# Ethanolamine kinase 2 (ETNK2) in Homo sapiens

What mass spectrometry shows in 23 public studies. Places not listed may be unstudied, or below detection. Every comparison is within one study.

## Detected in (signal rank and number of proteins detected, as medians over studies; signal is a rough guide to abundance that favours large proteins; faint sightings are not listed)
- HepaRG cells; #230 of 2400 (1 study)
- sperm; #1900 of 5000 (5 studies, 78 to 3300)
- mammary xenograft tumor (Homo sapiens with Mus musculus); #2700 of 8100 (1 study)
- kidney; #2500 of 6400 (1 study)
- blastocyst; #2700 of 5800 (1 study)
- iPSC-derived dopaminergic neurons; #3700 of 8800 (1 study)
- 2-cell embryo; #3400 of 6100 (1 study)
- germinal vesicle oocytes; #3700 of 6000 (1 study)
- trophectoderm-like cells; #4600 of 8600 (1 study)
- MCF7 cells; #4900 of 8400 (2 studies, 4600 to 5200)
- HepG2 cells; #5900 of 8600 (2 studies, 5200 to 6600)
- U2OS cells; #6400 of 9300 (2 studies, 5900 to 6900)

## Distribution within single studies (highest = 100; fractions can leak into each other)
- LCC2 cells 100, SK-BR-3 cells 93, HCC1569 cells 75, HCC1937 cells 43, down to MCF7 cells 33
- T47D cells 100, MDA-MB-157 cells 87, HCC1419 cells 49, HCC38 cells 49, down to BT-20 cells 23
- CCRF-HSB-2 cells 100, MOLT-17 cells 74, MHH-CALL-2 cells 62, MOLT-14 cells 55, down to HPB-ALL cells 24

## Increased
- 20 µM E2 vs untreated, in human BT474 breast cancer cells: 3.1-fold (n=4)
- Ngn2-induced neurons (18 days) vs hiPSCs, in human hiPSC-derived Ngn2-induced neurons vs human hiPSCs: 24-fold (n=2)
- day 1 vs day 0 of neuronal differentiation, in H9 human embryonic stem cells differentiating into induced neurons by NGN2 induction: 1.4-fold (n=2)
- day 2 vs day 0 of neuronal differentiation, in H9 human embryonic stem cells differentiating into induced neurons by NGN2 induction: 1.4-fold (n=2)
- day 17 of differentiation vs day 0, in human induced pluripotent stem cells differentiated into keratinocytes in culture: 1.9-fold (n=5)

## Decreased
- middle-dose deoxynivalenol vs DMSO vehicle, in differentiated human HepaRG hepatocyte-like cells: 1.6-fold (n=4)
- tamoxifen-resistant (TAMR) vs parental, both serum-starved and unstimulated, in human MCF7 breast cancer cells: 2.5-fold (n=3)
- long-term estrogen-deprived (LTED) cells in their own estrogen-free medium vs parental cells in normal medium, in human MCF7 breast cancer cells: quantified only in parental (n=3)
- tamoxifen-resistant (TAMR) cells with 4-hydroxytamoxifen vs parental cells in normal medium, in human MCF7 breast cancer cells: 2.1-fold (n=3)